## RTN4, Reticulon in Bos taurus

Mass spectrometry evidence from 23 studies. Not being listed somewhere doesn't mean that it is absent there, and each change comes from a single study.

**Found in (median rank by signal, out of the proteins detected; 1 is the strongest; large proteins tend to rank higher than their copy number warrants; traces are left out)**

* arcuate nucleus  #140 of 4300 (1 study)
* cerebral cortex  #140 of 1200 (1 study)
* cumulus cells  #250 of 2100 (1 study)
* granulosa cells  #380 of 4100 (1 study)
* longissimus thoracis muscle  #150 of 600 (1 study)
* skeletal muscle  #200 of 940 (1 study)
* endometrial epithelial cells  #300 of 1700 (1 study)
* milk somatic cells  #360 of 1500 (1 study)
* kidney  #720 of 5200 (1 study)
* 4-6 cell embryo  #420 of 1600 (1 study)
* myoblasts  #800 of 4800 (1 study)
* MDBK cells  #690 of 3100 (1 study)
* MDBK cells (Bos taurus with Caprine alphaherpesvirus 1)  #690 of 3100 (1 study)
* corpus luteum  #520 of 1700 (1 study)
* rumen epithelium  #710 of 3000 (1 study)
* testis  #910 of 4400 (1 study)
* embryo  #840 of 1700 (1 study)
* 8-12 cell embryo  #840 of 1600 (1 study)
* vitreous humor  #720 of 1200 (1 study)
* submandibular gland  #1200 of 3100 (1 study)
* blastocyst  #1000 of 2300 (1 study)
* anterior pituitary  #1400 of 3800 (1 study)

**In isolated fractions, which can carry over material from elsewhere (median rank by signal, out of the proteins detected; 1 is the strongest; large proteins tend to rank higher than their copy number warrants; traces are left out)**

* rod outer segments, membranes  #180 of 2900 (1 study)
* lens cortex, insoluble fraction  #150 of 1200 (1 study)
* liver, membranes  #160 of 1000 (1 study)

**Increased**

* primary bovine myoblast lines derived from skeletal muscle and expanded in culture; conventional differentiation medium vs undifferentiated myoblasts in myoblast medium: 2.8-fold (n=2)

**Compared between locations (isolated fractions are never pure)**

* insoluble fraction of lens cortex fiber cells from bovine lenses; outer cortex region 1 vs outer cortex region 2: 2-fold higher (n=4)
* soluble fraction of lens cortex fiber cells from bovine lenses; outer cortex region 1 vs outer cortex region 2: 3.1-fold higher (n=4)